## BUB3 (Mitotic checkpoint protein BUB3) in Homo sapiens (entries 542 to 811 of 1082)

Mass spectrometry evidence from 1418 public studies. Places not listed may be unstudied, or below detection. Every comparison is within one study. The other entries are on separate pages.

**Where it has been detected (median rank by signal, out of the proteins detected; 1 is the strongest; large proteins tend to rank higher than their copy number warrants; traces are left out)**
• pheochromocytoma cells: #1000 of 3600 (1 study)
• THP-1 cells (Homo sapiens with Mycobacterium marinum): #910 of 3100 (1 study)
• LN-229 cells: #890 of 2900 (1 study)
• glioblastoma stem cells: #900 of 2900 (2 studies, 600 to 1200)
• PeTa cells: #1000 of 3700 (1 study)
• dermal fibroblasts: #1200 of 5300 (10 studies, middle half 880 to 2100)
• BT-20 cells: #1300 of 6000 (2 studies, 780 to 1800)
• Huh7 cells (Homo sapiens with Dengue virus): #720 of 1800 (1 study)
• oocytes: #730 of 1900 (1 study)
• Hep3B2.1-7 cells: #1400 of 6600 (1 study)
• LGG275 astrocytoma cells: #1200 of 5300 (1 study)
• prostate: #1200 of 4700 (2 studies, 900 to 1400)
• craniopharyngioma: #1000 of 3600 (1 study)
• nasal epithelium ALI culture: #1100 of 4300 (1 study)
• HPDE cells: #860 of 2500 (1 study)
• NUGC cells: #810 of 2200 (1 study)
• monocyte-derived mature dendritic cells (Homo sapiens with Human alphaherpesvirus 1): #1100 of 3900 (1 study)
• Mast97 cells: #1600 of 8700 (1 study)
• lung microvascular endothelial cells: #1200 of 4600 (1 study)
• HFE cells: #700 of 1700 (1 study)
• iPSC-derived neural stem cells (Homo sapiens with Zika virus): #660 of 1500 (1 study)
• bone marrow plasma cells: #1200 of 4900 (2 studies, 690 to 1700)
• honeycomb cyst airway: #1000 of 3500 (1 study)
• differentiated neurons: #980 of 3200 (1 study)
• HCCLM3 cells: #1300 of 5800 (1 study)
• CuFi-5 cells: #1100 of 3700 (1 study)
• dermal microvascular endothelial cells: #1400 of 6700 (2 studies, 960 to 1900)
• placenta barrier model: #1500 of 7000 (1 study)
• thyroid gland: #1100 of 4100 (2 studies, 850 to 1400)
• nasal epithelium ALI culture (Homo sapiens with Severe acute respiratory syndrome coronavirus 2): #1100 of 4300 (1 study)
• iPSC-derived retinal pigment epithelium: #1500 of 7600 (1 study)
• HFF-1 cells (Homo sapiens with Human betaherpesvirus 5): #1300 of 5100 (1 study)
• monocytes: #950 of 2900 (4 studies, 470 to 1700)
• hepatocyte-like cells: #1000 of 3300 (1 study)
• osteoblasts: #1500 of 7100 (1 study)
• colon: #1200 of 4300 (9 studies, middle half 890 to 1400)
• iPSC-derived neuronal cells: #1500 of 7600 (1 study)
• podocytes: #910 of 2700 (2 studies, 820 to 1000)
• lung tumor: #1200 of 4700 (5 studies, 450 to 2600)
• HPAC cells: #840 of 2200 (2 studies, 810 to 860)
• neutrophils: #990 of 3100 (4 studies, 640 to 1300)
• esophagus: #1400 of 5800 (3 studies, 640 to 2300)
• mesenchymal stem cells: #1200 of 4800 (4 studies, 700 to 1800)
• ileum: #1100 of 3500 (1 study)
• iPSC-derived neural stem cells (Homo sapiens with Dengue virus): #700 of 1500 (1 study)
• gastric tumor stroma: #710 of 1500 (1 study)
• MRC-5 cells (Homo sapiens with Simian adenovirus Y25 with Severe acute respiratory syndrome coronavirus 2): #1400 of 5900 (1 study)
• MAST109 cells: #1700 of 8700 (1 study)
• monocyte-derived mature dendritic cells (Homo sapiens with Human alphaherpesvirus 2): #1100 of 3900 (1 study)
• Huh7 cells (Homo sapiens with Zika virus): #780 of 1800 (1 study)
• HBLAK cells: #900 of 2400 (1 study)
• iPSC-derived astrocytes: #1500 of 6800 (4 studies, 1100 to 3700)
• HFFF-TERT fibroblasts (Homo sapiens with Vaccinia virus): #1500 of 6900 (2 studies, 1200 to 1900)
• GAMG cells: #1500 of 7000 (2 studies, 850 to 2200)
• HFFF-TERT fibroblasts: #1500 of 6900 (2 studies, 1200 to 1900)
• bronchial epithelial cells (Homo sapiens with Severe acute respiratory syndrome coronavirus 2): #1400 of 5400 (1 study)
• fibroblasts (Homo sapiens with human cytomegalovirus): #1500 of 6600 (1 study)
• olfactory mucosa: #1100 of 3300 (1 study)
• Huh7 cells (Homo sapiens with Poliovirus): #800 of 1800 (1 study)
• iPSC-derived endothelial cells: #1500 of 6700 (1 study)
• bone marrow stromal stem cells: #1100 of 3700 (1 study)
• dentate gyrus: #1300 of 4900 (1 study)
• differentiated neural progenitor cells: #1500 of 5900 (1 study)
• skin: #1100 of 3400 (9 studies, middle half 1100 to 1400)
• HFF-1 cells (Homo sapiens with Monkeypox virus): #1000 of 3000 (1 study)
• UPMD2 cells: #1100 of 3200 (1 study)
• pancreas: #1100 of 3600 (6 studies, 900 to 1500)
• RCC4 cells: #1500 of 6300 (1 study)
• low-grade serous ovarian carcinoma cell lines: #1400 of 5500 (1 study)
• BxPC-3 cells: #1100 of 3300 (3 studies, 870 to 1100)
• iPSC-derived neural stem cells: #740 of 1500 (1 study)
• N/TERT-1 keratinocytes: #1600 of 6900 (1 study)
• bronchial epithelial cells (Homo sapiens with Severe acute respiratory syndrome-related coronavirus): #1400 of 5400 (1 study)
• ovarian clear cell carcinoma cells: #1500 of 6100 (1 study)
• SW1710 cells: #970 of 2500 (1 study)
• pancreatic ductal adenocarcinoma cells: #740 of 1400 (1 study)
• skeletal muscle myotubes: #1100 of 3400 (2 studies, 940 to 1300)
• cortical neurons: #900 of 2200 (1 study)
• skull: #1300 of 4200 (2 studies, 930 to 1600)
• OCI cells: #1000 of 2900 (1 study)
• cartilage chondrocytes: #1100 of 3100 (1 study)
• bladder cancer cell lines: #1400 of 4900 (1 study)
• tumor-associated macrophages: #1300 of 4700 (2 studies, 1100 to 1600)
• mature monocyte-derived dendritic cells: #1200 of 3800 (1 study)
• head and neck squamous cell carcinoma tumor: #1900 of 9200 (1 study)
• pancreatic tumor epithelium: #1100 of 3200 (1 study)
• oral squamous cell carcinoma: #1400 of 4600 (1 study)
• vertebra: #1500 of 5700 (1 study)
• skin mast cells: #1100 of 2900 (1 study)
• ovary: #1200 of 3600 (2 studies, 1000 to 1400)
• MEL202 R625G-DEG cells: #1800 of 7900 (1 study)
• colon goblet cells: #1700 of 6800 (1 study)
• foreskin fibroblasts: #1100 of 3000 (3 studies, 1100 to 1500)
• PANC-1 and stellate cell co-culture: #950 of 2200 (1 study)
• decidua: #890 of 1900 (1 study)
• monocyte-derived macrophages: #1400 of 5000 (8 studies, middle half 1000 to 1600)
• triple-negative breast cancer cells: #980 of 2300 (1 study)
• breast: #1300 of 4200 (4 studies, 940 to 1800)
• pleura: #1500 of 5500 (1 study)
• esophageal epithelium: #1000 of 2500 (1 study)
• mature monocyte-derived dendritic cells (Homo sapiens with human herpesvirus 2): #1300 of 3800 (1 study)
• blood neutrophils: #1300 of 4000 (7 studies, 680 to 2100)
• ascending colon: #980 of 2300 (1 study)
• KCNR cells: #2000 of 8700 (1 study)
• pancreatic tumor: #1500 of 5100 (4 studies, 1100 to 2400)
• MRC-5 cells: #1400 of 4700 (2 studies, 1300 to 1600)
• CFPAC-1 cells: #980 of 2200 (2 studies, 850 to 1100)
• limbal epithelial stem cells: #1300 of 4100 (1 study)
• myotubes: #1100 of 2500 (3 studies, 700 to 1600)
• epithelium overlying fibroblastic foci: #1100 of 2500 (1 study)
• cancer-associated fibroblasts: #1700 of 6700 (2 studies, 740 to 2700)
• dermal lymphatic endothelial cells: #1400 of 4600 (1 study)
• upper respiratory tract swabs (Homo sapiens with Severe acute respiratory syndrome coronavirus 2): #740 of 1200 (1 study)
• iPSC-derived macrophages: #1400 of 4500 (4 studies, 1000 to 1600)
• induced hepatocytes: #1600 of 5900 (1 study)
• pelvis: #1600 of 5400 (1 study)
• meibomian gland carcinoma cells: #1300 of 3800 (1 study)
• HFFF-TERT fibroblasts (Homo sapiens with Human betaherpesvirus 5): #1800 of 7000 (2 studies, 1200 to 2400)
• myospheres: #1100 of 2500 (1 study)
• kidney tubules: #1500 of 5000 (1 study)
• VM-Cub-1 cells: #1000 of 2400 (1 study)
• mature monocyte-derived dendritic cells (Homo sapiens with human herpesvirus 1): #1300 of 3800 (1 study)
• monocyte-derived dendritic cells: #990 of 2100 (1 study)
• PEO1 cells: #1700 of 6300 (1 study)
• lung: #1400 of 4000 (8 studies, middle half 1100 to 1500)
• colon mucosa: #1300 of 3700 (4 studies, 1200 to 1500)
• RC-K8 cells: #1900 of 7800 (1 study)
• JJN-3 cells: #2000 of 8400 (1 study)
• QH cells: #1300 of 3500 (1 study)
• kidney: #1300 of 3600 (6 studies, 1200 to 2000)
• NCI-H929 cells: #2000 of 8500 (1 study)
• skin organoid epidermis: #1800 of 7100 (1 study)
• myoblasts: #1100 of 2700 (2 studies, 730 to 1500)
• cardiac fibroblasts: #1200 of 3200 (2 studies, 1100 to 1400)
• primary hepatocytes: #1600 of 5400 (2 studies, 1500 to 1700)
• duodenum: #750 of 1200 (1 study)
• TIG-3 cells: #1800 of 6700 (1 study)
• organotypic epidermis: #1800 of 6700 (1 study)
• Tig120 fibroblasts: #1300 of 3500 (1 study)
• C-33 A cells: #820 of 1400 (1 study)
• diffuse intrinsic pontine glioma cells: #1100 of 2600 (1 study)
• UPMM3 cells: #1300 of 3200 (1 study)
• HFFF-TERT fibroblasts (Homo sapiens with human cytomegalovirus): #1700 of 5800 (1 study)
• SUIT-2.028 cells: #940 of 1700 (1 study)
• adipose tissue mast cells: #1200 of 3000 (1 study)
• KURAMOCHI cells: #1600 of 5100 (1 study)
• hepatic stellate cells: #1800 of 6400 (1 study)
• macrophages: #1400 of 3600 (2 studies, 870 to 1900)
• patient-derived tumoroids: #1900 of 6600 (1 study)
• spleen: #1400 of 3200 (1 study)
• adipocytes: #1300 of 3000 (1 study)
• cancer cell lines: #2000 of 6900 (2 studies, 1900 to 2100)
• bone marrow mesenchymal stromal cells: #1700 of 4800 (2 studies, 1200 to 2100)
• cytotrophoblast progenitor cells: #1300 of 2900 (1 study)
• intestinal epithelial cell monolayers: #1800 of 5500 (1 study)
• olfactory bulb: #1400 of 3000 (2 studies, 1200 to 1500)
• BT12 cells: #1200 of 2400 (1 study)
• stratum corneum: #1500 of 3500 (1 study)
• HFFF2 cells (Homo sapiens with Human betaherpesvirus 5): #2000 of 6800 (1 study)
• retinal pigment epithelium: #2100 of 7100 (1 study)
• aortic smooth muscle cells: #1800 of 5300 (1 study)
• cerebellum: #1500 of 3700 (5 studies, 970 to 1900)
• MCF7-TR cells: #1400 of 3100 (1 study)
• alveolar type 2 epithelial cells: #1300 of 2600 (1 study)
• ReN-derived astrocytes: #1200 of 2300 (1 study)
• OKF6/TERT1 cells: #1600 of 4100 (1 study)
• distal colon: #1000 of 1600 (1 study)
• proximal colon: #1000 of 1600 (1 study)
• circulating osteoprogenitor cells: #1400 of 2900 (1 study)
• kidney tubulointerstitium: #2100 of 6800 (1 study)
• sonicate fluid: #1400 of 2700 (1 study)
• brain: #1800 of 4700 (5 studies, 1300 to 2400)
• LM2 cells: #2200 of 7400 (1 study)
• thyroid: #1100 of 1900 (1 study)
• intestinal organoid monolayers (Homo sapiens with microbial community): #2100 of 6300 (1 study)
• C3A cells: #1500 of 3400 (1 study)
• synovial fibroblasts: #2000 of 6000 (1 study)
• HCA2 fibroblasts: #1200 of 2000 (1 study)
• liver: #1800 of 4700 (20 studies, middle half 1500 to 2100)
• air-liquid interface bronchial epithelial cultures (Homo sapiens with Rhinovirus C): #1200 of 1900 (1 study)
• lymph node perfusate: #1000 of 1500 (1 study)
• epidermal keratinocytes: #1600 of 3400 (2 studies, 1100 to 2000)
• nasal mucosa: #1700 of 4000 (1 study)
• adrenal gland: #2100 of 6300 (3 studies, 1000 to 3000)
• urinary bladder: #1800 of 4600 (1 study)
• liver spheroids: #2100 of 5900 (1 study)
• lymph node: #1200 of 2000 (1 study)
• MKN45 cells: #1300 of 2400 (1 study)
• aortic valve: #1700 of 3800 (1 study)
• colon submucosa/wall: #1500 of 3000 (1 study)
• UPMM2 cells: #1500 of 3000 (1 study)
• motor cortex: #1500 of 3000 (1 study)
• fibroblastic foci: #1400 of 2700 (1 study)
• exocrine pancreas parenchyma: #1400 of 2500 (1 study)
• lung alveoli: #1100 of 1700 (1 study)
• iris: #1500 of 2800 (1 study)
• intracellular in epithelial cells (Pseudomonas aeruginosa with Homo sapiens): #1800 of 4200 (1 study)
• gingival crevicular fluid (Homo sapiens with microbial community): #1400 of 2500 (1 study)
• cardiac microtissue: #1600 of 3300 (1 study)
• iPSC-derived cardioids: #1900 of 4600 (1 study)
• prefrontal cortex: #2600 of 8500 (1 study)
• cultured breast cell line: #2400 of 6900 (1 study)
• hippocampal graft (Homo sapiens with Mus musculus): #2500 of 7600 (1 study)
• pelvis bone marrow: #2100 of 5500 (1 study)
• hepatocytes: #1800 of 4100 (7 studies, 1400 to 2200)
• HFFF2 cells: #2300 of 6700 (1 study)
• paraganglioma: #1700 of 3500 (1 study)
• meninges: #1600 of 3100 (1 study)
• HFE145 cells: #1500 of 2400 (1 study)
• glioblastoma tumor: #1700 of 3100 (1 study)
• sperm: #2100 of 5000 (3 studies, 1500 to 2700)
• HepaRG cells: #1400 of 2200 (2 studies)
• coronary artery smooth muscle cells: #1800 of 3600 (2 studies, 1500 to 2100)
• myoblasts (Homo sapiens with Zika virus): #1700 of 3300 (1 study)
• kidney cortex: #2100 of 4600 (2 studies, 2000 to 2100)
• tumor interstitial fluid: #1400 of 2200 (1 study)
• intestine: #1600 of 2600 (1 study)
• Purkinje cells: #1800 of 3400 (1 study)
• dermis: #1600 of 2500 (2 studies, 1300 to 1800)
• synovial membrane: #2700 of 7000 (1 study)
• H1792 cells: #1700 of 2900 (1 study)
• myocardium: #2500 of 6000 (1 study)
• soleus muscle: #1900 of 3600 (1 study)
• heart: #2100 of 4200 (3 studies, 1500 to 2100)
• high-grade glioma: #1900 of 3500 (2 studies, 1400 to 2400)
• hepatocyte spheroids: #1800 of 3200 (3 studies, 1500 to 2100)
• melanoma tumor: #1700 of 2700 (1 study)
• entorhinal cortex: #2400 of 4800 (1 study)
• cerebral cortex: #2600 of 5500 (4 studies, 1700 to 2900)
• bile duct: #2300 of 4600 (1 study)
• brainstem: #2200 of 4000 (1 study)
• femoral artery: #2100 of 3600 (1 study)
• tear fluid: #2000 of 3200 (2 studies, 1900 to 2100)
• CA1 region of hippocampus: #2600 of 5300 (1 study)
• frontal cortex: #2300 of 4100 (3 studies, 1500 to 2800)
• perirhinal cortex: #2500 of 4900 (1 study)
• hippocampus: #2400 of 4700 (2 studies, 2300 to 2600)
• right atrium: #2600 of 5200 (2 studies, 2400 to 2900)
• left ventricle: #2900 of 6200 (3 studies, 2300 to 3000)
• middle temporal gyrus: #2100 of 3200 (1 study)
• sensorimotor cortex: #2100 of 3200 (1 study)
• MDA-MB-231-LM2 cells: #2800 of 5600 (1 study)
• mesangial cells: #3100 of 6800 (1 study)
• skeletal muscle: #2400 of 4200 (3 studies, 1800 to 2800)
• vertebra bone marrow: #2800 of 5400 (1 study)
• SK-BR-3 cells: #2800 of 5600 (3 studies, 1500 to 2900)
• bronchoalveolar lavage fluid: #2700 of 4600 (1 study)
• substantia nigra: #2800 of 5000 (2 studies, 2300 to 3300)
• carotid atherosclerotic plaque: #2600 of 4400 (1 study)
• premotor cortex: #2400 of 3700 (1 study)
• interventricular septum: #3000 of 5400 (1 study)
• proximal tubular epithelial cells: #3200 of 6400 (1 study)
• white matter: #2400 of 3600 (3 studies, 1700 to 3400)
• THP-1 macrophages (Homo sapiens with Vaccinia virus): #3700 of 7200 (1 study)
• temporal cortex: #3300 of 5300 (1 study)
• left atrium: #3300 of 5300 (1 study)

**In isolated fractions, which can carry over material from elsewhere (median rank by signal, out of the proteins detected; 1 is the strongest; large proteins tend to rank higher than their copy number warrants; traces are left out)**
• BEAS-2B cells, nucleus: #120 of 3600 (1 study)
• HAP1 cells, nucleus: #150 of 2400 (1 study)
• HEK293T cells, gel filtration complex fractions: #120 of 1500 (1 study)
• HEK293F cells, nucleus: #220 of 5100 (1 study)
• MHCCLM3 cells, extracellular vesicles: #140 of 1500 (1 study)
• AGS cells, extracellular vesicles (Homo sapiens with Helicobacter pylori): #150 of 1600 (1 study)
• AGS cells, extracellular vesicles: #150 of 1400 (1 study)
• REH cells, nucleus: #150 of 1400 (1 study)
• MHCC97L cells, extracellular vesicles: #160 of 1500 (1 study)
• KBM-7 cells, chromatin: #250 of 3200 (1 study)
• HD-MB03 cells, nucleus: #210 of 2200 (1 study)
• Jurkat cells, nucleus: #210 of 1900 (1 study)
• IMR-90 cells, insoluble fraction: #420 of 7300 (1 study)
• HEK293 cells, chromatin: #340 of 4500 (1 study)